== LOC100059533, Glutathione S-transferase in Equus caballus ==

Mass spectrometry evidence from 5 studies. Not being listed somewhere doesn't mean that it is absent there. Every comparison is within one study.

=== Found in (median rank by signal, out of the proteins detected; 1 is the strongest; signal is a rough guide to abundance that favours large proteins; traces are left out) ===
  superficial digital flexor tendon  #160 of 4600 (1 study)
  deep digital flexor tendon  #150 of 3900 (1 study)
  common digital extensor tendon  #160 of 3800 (1 study)
  articular cartilage  #140 of 3000 (1 study)
  left ventricle  #140 of 2700 (1 study)
  right atrium  #160 of 3000 (1 study)
  myofibroblasts  #180 of 3200 (1 study)
  left atrium  #220 of 2800 (2 studies, 160 to 280)

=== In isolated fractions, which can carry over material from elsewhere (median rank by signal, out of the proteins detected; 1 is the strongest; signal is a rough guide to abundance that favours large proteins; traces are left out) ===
  co-culture, culture medium  #130 of 600 (1 study)
  myofibroblasts, culture medium  #180 of 610 (1 study)